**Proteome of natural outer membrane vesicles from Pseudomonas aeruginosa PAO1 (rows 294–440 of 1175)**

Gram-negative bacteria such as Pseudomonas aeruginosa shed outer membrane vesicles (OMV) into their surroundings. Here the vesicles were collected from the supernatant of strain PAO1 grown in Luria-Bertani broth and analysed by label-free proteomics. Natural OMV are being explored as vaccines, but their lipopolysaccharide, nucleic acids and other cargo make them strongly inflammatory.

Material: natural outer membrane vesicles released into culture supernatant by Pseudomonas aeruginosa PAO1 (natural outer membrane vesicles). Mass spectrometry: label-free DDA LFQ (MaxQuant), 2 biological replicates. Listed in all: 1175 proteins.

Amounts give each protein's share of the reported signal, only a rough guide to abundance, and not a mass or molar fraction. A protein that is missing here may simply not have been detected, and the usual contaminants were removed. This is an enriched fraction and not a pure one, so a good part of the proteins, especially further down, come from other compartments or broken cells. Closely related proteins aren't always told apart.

{"Rank": 294, "Gene": "opgH", "Protein": "Glucans biosynthesis glucosyltransferase H", "Abundance (ppm)": 200, "Found in": "2/2"}
{"Rank": 295, "Gene": "infB", "Protein": "Translation initiation factor IF-2", "Abundance (ppm)": 200, "Found in": "2/2"}
{"Rank": 296, "Gene": "PA0354", "Protein": "Uncharacterized protein", "Abundance (ppm)": 200, "Found in": "2/2"}
{"Rank": 297, "Gene": "hcp1", "Protein": "Protein hcp1", "Abundance (ppm)": 200, "Found in": "2/2"}
{"Rank": 298, "Gene": "pyoS5", "Protein": "Pyocin S5", "Abundance (ppm)": 200, "Found in": "2/2"}
{"Rank": 299, "Gene": "mreB", "Protein": "Cell shape-determining protein MreB", "Abundance (ppm)": 200, "Found in": "2/2"}
{"Rank": 300, "Gene": "pykA", "Protein": "Pyruvate kinase", "Abundance (ppm)": 200, "Found in": "2/2"}
{"Rank": 301, "Gene": "PA2973", "Protein": "Probable peptidase", "Abundance (ppm)": 200, "Found in": "2/2"}
{"Rank": 302, "Gene": "ettA", "Protein": "Energy-dependent translational throttle protein EttA", "Abundance (ppm)": 190, "Found in": "2/2"}
{"Rank": 303, "Gene": "topA", "Protein": "DNA topoisomerase 1", "Abundance (ppm)": 190, "Found in": "2/2"}
{"Rank": 304, "Gene": "PA3819", "Protein": "Glycine zipper 2TM domain-containing protein", "Abundance (ppm)": 190, "Found in": "2/2"}
{"Rank": 305, "Gene": "pgi", "Protein": "Glucose-6-phosphate isomerase", "Abundance (ppm)": 190, "Found in": "2/2"}
{"Rank": 306, "Gene": "wzz", "Protein": "O-antigen chain length regulator", "Abundance (ppm)": 190, "Found in": "2/2"}
{"Rank": 307, "Gene": "PA4495", "Protein": "DUF541 domain-containing protein", "Abundance (ppm)": 180, "Found in": "2/2"}
{"Rank": 308, "Gene": "mscL", "Protein": "Large-conductance mechanosensitive channel", "Abundance (ppm)": 180, "Found in": "2/2"}
{"Rank": 309, "Gene": "PA0615", "Protein": "Phage protein", "Abundance (ppm)": 180, "Found in": "2/2"}
{"Rank": 310, "Gene": "hmgA", "Protein": "Homogentisate 1,2-dioxygenase", "Abundance (ppm)": 180, "Found in": "2/2"}
{"Rank": 311, "Gene": "mucD", "Protein": "Probable periplasmic serine endoprotease DegP-like", "Abundance (ppm)": 180, "Found in": "2/2"}
{"Rank": 312, "Gene": "PA2540", "Protein": "Bifunctional alpha/beta hydrolase/class I SAM-dependent methyltransferase", "Abundance (ppm)": 180, "Found in": "2/2"}
{"Rank": 313, "Gene": "htpG", "Protein": "Chaperone protein HtpG", "Abundance (ppm)": 180, "Found in": "2/2"}
{"Rank": 314, "Gene": "PA1293", "Protein": "Strictosidine synthase conserved region domain-containing protein", "Abundance (ppm)": 180, "Found in": "2/2"}
{"Rank": 315, "Gene": "PA4699", "Protein": "Uncharacterized protein", "Abundance (ppm)": 180, "Found in": "2/2"}
{"Rank": 316, "Gene": "PA1064", "Protein": "Lipoprotein", "Abundance (ppm)": 180, "Found in": "2/2"}
{"Rank": 317, "Gene": "ftsZ", "Protein": "Cell division protein FtsZ", "Abundance (ppm)": 180, "Found in": "2/2"}
{"Rank": 318, "Gene": "rplX", "Protein": "Large ribosomal subunit protein uL24", "Abundance (ppm)": 180, "Found in": "2/2"}
{"Rank": 319, "Gene": "rmlA", "Protein": "Glucose-1-phosphate thymidylyltransferase", "Abundance (ppm)": 180, "Found in": "2/2"}
{"Rank": 320, "Gene": "PA0961", "Protein": "Probable cold-shock protein", "Abundance (ppm)": 170, "Found in": "2/2"}
{"Rank": 321, "Gene": "liuD", "Protein": "Biotin carboxylase", "Abundance (ppm)": 170, "Found in": "2/2"}
{"Rank": 322, "Gene": "PA0372", "Protein": "Probable zinc protease", "Abundance (ppm)": 170, "Found in": "2/2"}
{"Rank": 323, "Gene": "typA", "Protein": "Large ribosomal subunit assembly factor BipA", "Abundance (ppm)": 170, "Found in": "2/2"}
{"Rank": 324, "Gene": "PA2800", "Protein": "VacJ family lipoprotein", "Abundance (ppm)": 170, "Found in": "2/2"}
{"Rank": 325, "Gene": "nqrC", "Protein": "Na(+)-translocating NADH-quinone reductase subunit C", "Abundance (ppm)": 170, "Found in": "2/2"}
{"Rank": 326, "Gene": "cysE", "Protein": "serine O-acetyltransferase", "Abundance (ppm)": 170, "Found in": "2/2"}
{"Rank": 327, "Gene": "sdhD", "Protein": "Succinate dehydrogenase hydrophobic membrane anchor subunit", "Abundance (ppm)": 170, "Found in": "2/2"}
{"Rank": 328, "Gene": "ung", "Protein": "Uracil-DNA glycosylase", "Abundance (ppm)": 170, "Found in": "2/2"}
{"Rank": 329, "Gene": "mrcB", "Protein": "Penicillin-binding protein 1B", "Abundance (ppm)": 170, "Found in": "2/2"}
{"Rank": 330, "Gene": "panB2", "Protein": "3-methyl-2-oxobutanoate hydroxymethyltransferase 2", "Abundance (ppm)": 170, "Found in": "2/2"}
{"Rank": 331, "Gene": "mliC", "Protein": "Membrane-bound lysozyme inhibitor of C-type lysozyme", "Abundance (ppm)": 160, "Found in": "2/2"}
{"Rank": 332, "Gene": "adhA", "Protein": "alcohol dehydrogenase", "Abundance (ppm)": 160, "Found in": "2/2"}
{"Rank": 333, "Gene": "PA3286", "Protein": "Beta-ketodecanoyl-[acyl-carrier-protein] synthase", "Abundance (ppm)": 160, "Found in": "2/2"}
{"Rank": 334, "Gene": "PA5340", "Protein": "Lipoprotein", "Abundance (ppm)": 160, "Found in": "2/2"}
{"Rank": 335, "Gene": "PA0910", "Protein": "Phage neck terminator protein gp12-like domain-containing protein", "Abundance (ppm)": 160, "Found in": "2/2"}
{"Rank": 336, "Gene": "deaD", "Protein": "ATP-dependent RNA helicase DeaD", "Abundance (ppm)": 160, "Found in": "2/2"}
{"Rank": 337, "Gene": "speE1", "Protein": "Polyamine aminopropyltransferase 1", "Abundance (ppm)": 160, "Found in": "2/2"}
{"Rank": 338, "Gene": "ftsH", "Protein": "ATP-dependent zinc metalloprotease FtsH", "Abundance (ppm)": 160, "Found in": "2/2"}
{"Rank": 339, "Gene": "PA0955", "Protein": "Lipoprotein", "Abundance (ppm)": 150, "Found in": "2/2"}
{"Rank": 340, "Gene": "cc4", "Protein": "Cytochrome c4", "Abundance (ppm)": 150, "Found in": "2/2"}
{"Rank": 341, "Gene": "yfiB", "Protein": "Outer-membrane lipoprotein YfiB", "Abundance (ppm)": 150, "Found in": "2/2"}
{"Rank": 342, "Gene": "davT", "Protein": "5-aminovalerate aminotransferase DavT", "Abundance (ppm)": 150, "Found in": "2/2"}
{"Rank": 343, "Gene": "phoQ", "Protein": "Two-component sensor PhoQ", "Abundance (ppm)": 150, "Found in": "2/2"}
{"Rank": 344, "Gene": "gcvP1", "Protein": "Glycine dehydrogenase (decarboxylating) 1", "Abundance (ppm)": 150, "Found in": "2/2"}
{"Rank": 345, "Gene": "PA2911", "Protein": "Probable TonB-dependent receptor", "Abundance (ppm)": 150, "Found in": "2/2"}
{"Rank": 346, "Gene": "metF", "Protein": "Methylenetetrahydrofolate reductase", "Abundance (ppm)": 150, "Found in": "2/2"}
{"Rank": 347, "Gene": "PA4372", "Protein": "Imelysin-like domain-containing protein", "Abundance (ppm)": 150, "Found in": "2/2"}
{"Rank": 348, "Gene": "PA5130", "Protein": "Rhodanese domain-containing protein", "Abundance (ppm)": 150, "Found in": "2/2"}
{"Rank": 349, "Gene": "PA5313", "Protein": "Probable pyridoxal-dependent aminotransferase", "Abundance (ppm)": 150, "Found in": "2/2"}
{"Rank": 350, "Gene": "ampDh2", "Protein": "N-acetylmuramoyl-L-alanine amidase", "Abundance (ppm)": 150, "Found in": "2/2"}
{"Rank": 351, "Gene": "nuoC", "Protein": "NADH-quinone oxidoreductase subunit C/D", "Abundance (ppm)": 150, "Found in": "2/2"}
{"Rank": 352, "Gene": "PA2528", "Protein": "Probable Resistance-Nodulation-Cell Division (RND) efflux membrane fusion protein", "Abundance (ppm)": 140, "Found in": "2/2"}
{"Rank": 353, "Gene": "PA4394", "Protein": "Small-conductance mechanosensitive channel", "Abundance (ppm)": 140, "Found in": "2/2"}
{"Rank": 354, "Gene": "secB", "Protein": "Protein-export protein SecB", "Abundance (ppm)": 140, "Found in": "2/2"}
{"Rank": 355, "Gene": "PA5414", "Protein": "Uncharacterized protein", "Abundance (ppm)": 140, "Found in": "2/2"}
{"Rank": 356, "Gene": "eno", "Protein": "Enolase", "Abundance (ppm)": 140, "Found in": "2/2"}
{"Rank": 357, "Gene": "acsA1", "Protein": "Acetyl-coenzyme A synthetase 1", "Abundance (ppm)": 140, "Found in": "2/2"}
{"Rank": 358, "Gene": "fabZ", "Protein": "3-hydroxyacyl-[acyl-carrier-protein] dehydratase FabZ", "Abundance (ppm)": 140, "Found in": "2/2"}
{"Rank": 359, "Gene": "accA", "Protein": "Acetyl-coenzyme A carboxylase carboxyl transferase subunit alpha", "Abundance (ppm)": 140, "Found in": "2/2"}
{"Rank": 360, "Gene": "minD", "Protein": "Septum site-determining protein MinD", "Abundance (ppm)": 140, "Found in": "2/2"}
{"Rank": 361, "Gene": "PA3828", "Protein": "Lipopolysaccharide export system permease protein LptF", "Abundance (ppm)": 130, "Found in": "2/2"}
{"Rank": 362, "Gene": "atpB", "Protein": "ATP synthase subunit a", "Abundance (ppm)": 130, "Found in": "2/2"}
{"Rank": 363, "Gene": "serA", "Protein": "D-3-phosphoglycerate dehydrogenase", "Abundance (ppm)": 130, "Found in": "2/2"}
{"Rank": 364, "Gene": "PA0636", "Protein": "Bacteriophage tail tape measure C-terminal domain-containing protein", "Abundance (ppm)": 130, "Found in": "2/2"}
{"Rank": 365, "Gene": "lptC", "Protein": "Lipopolysaccharide export system protein LptC", "Abundance (ppm)": 130, "Found in": "2/2"}
{"Rank": 366, "Gene": "bamE", "Protein": "Outer membrane protein assembly factor BamE", "Abundance (ppm)": 130, "Found in": "2/2"}
{"Rank": 367, "Gene": "tig", "Protein": "Trigger factor", "Abundance (ppm)": 130, "Found in": "2/2"}
{"Rank": 368, "Gene": "ssb", "Protein": "Single-stranded DNA-binding protein", "Abundance (ppm)": 130, "Found in": "2/2"}
{"Rank": 369, "Gene": "metK", "Protein": "S-adenosylmethionine synthase", "Abundance (ppm)": 130, "Found in": "2/2"}
{"Rank": 370, "Gene": "atpC", "Protein": "ATP synthase epsilon chain", "Abundance (ppm)": 130, "Found in": "2/2"}
{"Rank": 371, "Gene": "katB", "Protein": "Catalase", "Abundance (ppm)": 130, "Found in": "2/2"}
{"Rank": 372, "Gene": "infC", "Protein": "Translation initiation factor IF-3", "Abundance (ppm)": 130, "Found in": "2/2"}
{"Rank": 373, "Gene": "icp", "Protein": "Inhibitor of cysteine peptidase", "Abundance (ppm)": 130, "Found in": "2/2"}
{"Rank": 374, "Gene": "pheS", "Protein": "Phenylalanine--tRNA ligase alpha subunit", "Abundance (ppm)": 130, "Found in": "2/2"}
{"Rank": 375, "Gene": "efp", "Protein": "Elongation factor P", "Abundance (ppm)": 130, "Found in": "2/2"}
{"Rank": 376, "Gene": "PA1324", "Protein": "Carboxypeptidase regulatory-like domain-containing protein", "Abundance (ppm)": 130, "Found in": "2/2"}
{"Rank": 377, "Gene": "mgtE", "Protein": "Magnesium transporter MgtE", "Abundance (ppm)": 130, "Found in": "2/2"}
{"Rank": 378, "Gene": "PA4430", "Protein": "Cytochrome b", "Abundance (ppm)": 130, "Found in": "2/2"}
{"Rank": 379, "Gene": "PA0345", "Protein": "DUF2868 domain-containing protein", "Abundance (ppm)": 130, "Found in": "1/2"}
{"Rank": 380, "Gene": "PA2983", "Protein": "Probable tolQ-type transport protein", "Abundance (ppm)": 120, "Found in": "2/2"}
{"Rank": 381, "Gene": "argG", "Protein": "Argininosuccinate synthase", "Abundance (ppm)": 120, "Found in": "2/2"}
{"Rank": 382, "Gene": "PA4606", "Protein": "CstA N-terminal domain-containing protein", "Abundance (ppm)": 120, "Found in": "2/2"}
{"Rank": 383, "Gene": "nirF", "Protein": "Protein NirF", "Abundance (ppm)": 120, "Found in": "2/2"}
{"Rank": 384, "Gene": "glpD", "Protein": "Glycerol-3-phosphate dehydrogenase", "Abundance (ppm)": 120, "Found in": "2/2"}
{"Rank": 385, "Gene": "fadB", "Protein": "Fatty acid oxidation complex subunit alpha", "Abundance (ppm)": 120, "Found in": "2/2"}
{"Rank": 386, "Gene": "PA5528", "Protein": "Tim44-like domain-containing protein", "Abundance (ppm)": 120, "Found in": "2/2"}
{"Rank": 387, "Gene": "rpsS", "Protein": "Small ribosomal subunit protein uS19", "Abundance (ppm)": 120, "Found in": "2/2"}
{"Rank": 388, "Gene": "PA5005", "Protein": "Probable carbamoyl transferase", "Abundance (ppm)": 120, "Found in": "2/2"}
{"Rank": 389, "Gene": "PA4179", "Protein": "Probable porin", "Abundance (ppm)": 120, "Found in": "2/2"}
{"Rank": 390, "Gene": "ltaE", "Protein": "Low specificity L-threonine aldolase", "Abundance (ppm)": 120, "Found in": "2/2"}
{"Rank": 391, "Gene": "PA3992", "Protein": "Lytic murein transglycosylase", "Abundance (ppm)": 120, "Found in": "2/2"}
{"Rank": 392, "Gene": "PA1041", "Protein": "Probable outer membrane protein", "Abundance (ppm)": 120, "Found in": "2/2"}
{"Rank": 393, "Gene": "secA", "Protein": "Protein translocase subunit SecA", "Abundance (ppm)": 120, "Found in": "2/2"}
{"Rank": 394, "Gene": "bkdB", "Protein": "Lipoamide acyltransferase component of branched-chain alpha-keto acid dehydrogenase complex", "Abundance (ppm)": 110, "Found in": "2/2"}
{"Rank": 395, "Gene": "kdsA", "Protein": "2-dehydro-3-deoxyphosphooctonate aldolase", "Abundance (ppm)": 110, "Found in": "2/2"}
{"Rank": 396, "Gene": "aotJ", "Protein": "L-arginine-binding protein", "Abundance (ppm)": 110, "Found in": "2/2"}
{"Rank": 397, "Gene": "PA0078", "Protein": "OmpA-like domain-containing protein", "Abundance (ppm)": 110, "Found in": "2/2"}
{"Rank": 398, "Gene": "PA4500", "Protein": "Dipeptide-binding protein", "Abundance (ppm)": 110, "Found in": "2/2"}
{"Rank": 399, "Gene": "ppk2", "Protein": "GDP-polyphosphate phosphotransferase", "Abundance (ppm)": 110, "Found in": "2/2"}
{"Rank": 400, "Gene": "idh", "Protein": "Isocitrate dehydrogenase [NADP]", "Abundance (ppm)": 110, "Found in": "2/2"}
{"Rank": 401, "Gene": "PA2634", "Protein": "Isocitrate lyase", "Abundance (ppm)": 110, "Found in": "2/2"}
{"Rank": 402, "Gene": "PA3529", "Protein": "Thioredoxin peroxidase", "Abundance (ppm)": 110, "Found in": "2/2"}
{"Rank": 403, "Gene": "PA0328", "Protein": "Autotransporter domain-containing protein", "Abundance (ppm)": 110, "Found in": "2/2"}
{"Rank": 404, "Gene": "pssA", "Protein": "CDP-diacylglycerol--serine O-phosphatidyltransferase", "Abundance (ppm)": 110, "Found in": "2/2"}
{"Rank": 405, "Gene": "ribC", "Protein": "Riboflavin synthase", "Abundance (ppm)": 110, "Found in": "2/2"}
{"Rank": 406, "Gene": "nirS", "Protein": "Nitrite reductase", "Abundance (ppm)": 110, "Found in": "2/2"}
{"Rank": 407, "Gene": "tsf", "Protein": "Elongation factor Ts", "Abundance (ppm)": 110, "Found in": "2/2"}
{"Rank": 408, "Gene": "PA3647", "Protein": "Skp-like protein", "Abundance (ppm)": 110, "Found in": "2/2"}
{"Rank": 409, "Gene": "PA5502", "Protein": "Lipoprotein", "Abundance (ppm)": 110, "Found in": "2/2"}
{"Rank": 410, "Gene": "algC", "Protein": "Phosphomannomutase/phosphoglucomutase", "Abundance (ppm)": 110, "Found in": "2/2"}
{"Rank": 411, "Gene": "PA5291", "Protein": "Probable choline transporter", "Abundance (ppm)": 110, "Found in": "2/2"}
{"Rank": 412, "Gene": "bkdA2", "Protein": "2-oxoisovalerate dehydrogenase subunit beta", "Abundance (ppm)": 100, "Found in": "2/2"}
{"Rank": 413, "Gene": "fadD1", "Protein": "Long-chain-fatty-acid--CoA ligase", "Abundance (ppm)": 100, "Found in": "2/2"}
{"Rank": 414, "Gene": "cycH", "Protein": "Cytochrome c-type biogenesis protein CycH", "Abundance (ppm)": 100, "Found in": "2/2"}
{"Rank": 415, "Gene": "metN2", "Protein": "Methionine import ATP-binding protein MetN 2", "Abundance (ppm)": 100, "Found in": "2/2"}
{"Rank": 416, "Gene": "PA3848", "Protein": "C4-dicarboxylate ABC transporter substrate-binding protein", "Abundance (ppm)": 100, "Found in": "2/2"}
{"Rank": 417, "Gene": "PA5022", "Protein": "Mechanosensitive channel MscK", "Abundance (ppm)": 100, "Found in": "2/2"}
{"Rank": 418, "Gene": "mqo2", "Protein": "Probable malate:quinone oxidoreductase 2", "Abundance (ppm)": 100, "Found in": "2/2"}
{"Rank": 419, "Gene": "PA0434", "Protein": "TonB-dependent receptor", "Abundance (ppm)": 100, "Found in": "2/2"}
{"Rank": 420, "Gene": "PA5312", "Protein": "Probable aldehyde dehydrogenase", "Abundance (ppm)": 99, "Found in": "2/2"}
{"Rank": 421, "Gene": "PA1333", "Protein": "Lipoprotein", "Abundance (ppm)": 98, "Found in": "1/2"}
{"Rank": 422, "Gene": "PA4456", "Protein": "Intermembrane phospholipid transport system ATP-binding protein MlaF", "Abundance (ppm)": 97, "Found in": "2/2"}
{"Rank": 423, "Gene": "ppkA", "Protein": "non-specific serine/threonine protein kinase", "Abundance (ppm)": 96, "Found in": "2/2"}
{"Rank": 424, "Gene": "PA5037", "Protein": "SPOR domain-containing protein", "Abundance (ppm)": 95, "Found in": "2/2"}
{"Rank": 425, "Gene": "PA3559", "Protein": "UDP-glucose 6-dehydrogenase", "Abundance (ppm)": 95, "Found in": "2/2"}
{"Rank": 426, "Gene": "PA4010", "Protein": "Putative 3-methyladenine DNA glycosylase", "Abundance (ppm)": 94, "Found in": "2/2"}
{"Rank": 427, "Gene": "lnt", "Protein": "Apolipoprotein N-acyltransferase", "Abundance (ppm)": 93, "Found in": "2/2"}
{"Rank": 428, "Gene": "PA2776", "Protein": "FAD dependent oxidoreductase domain-containing protein", "Abundance (ppm)": 93, "Found in": "2/2"}
{"Rank": 429, "Gene": "glyA3", "Protein": "Serine hydroxymethyltransferase 3", "Abundance (ppm)": 92, "Found in": "2/2"}
{"Rank": 430, "Gene": "rpsO", "Protein": "Small ribosomal subunit protein uS15", "Abundance (ppm)": 92, "Found in": "2/2"}
{"Rank": 431, "Gene": "PA4961", "Protein": "Histidine kinase", "Abundance (ppm)": 92, "Found in": "2/2"}
{"Rank": 432, "Gene": "nuoF", "Protein": "NADH-quinone oxidoreductase subunit F", "Abundance (ppm)": 91, "Found in": "2/2"}
{"Rank": 433, "Gene": "PA1551", "Protein": "Probable ferredoxin", "Abundance (ppm)": 91, "Found in": "2/2"}
{"Rank": 434, "Gene": "nrdB", "Protein": "Ribonucleoside-diphosphate reductase subunit beta", "Abundance (ppm)": 90, "Found in": "2/2"}
{"Rank": 435, "Gene": "pyrD", "Protein": "Dihydroorotate dehydrogenase (quinone)", "Abundance (ppm)": 90, "Found in": "2/2"}
{"Rank": 436, "Gene": "PA5052", "Protein": "SPOR domain-containing protein", "Abundance (ppm)": 89, "Found in": "2/2"}
{"Rank": 437, "Gene": "PA4775", "Protein": "DUF155 domain-containing protein", "Abundance (ppm)": 89, "Found in": "2/2"}
{"Rank": 438, "Gene": "aspS", "Protein": "Aspartate--tRNA(Asp/Asn) ligase", "Abundance (ppm)": 89, "Found in": "2/2"}
{"Rank": 439, "Gene": "secE", "Protein": "Protein translocase subunit SecE", "Abundance (ppm)": 88, "Found in": "2/2"}
{"Rank": 440, "Gene": "PA2735", "Protein": "site-specific DNA-methyltransferase (adenine-specific)", "Abundance (ppm)": 88, "Found in": "2/2"}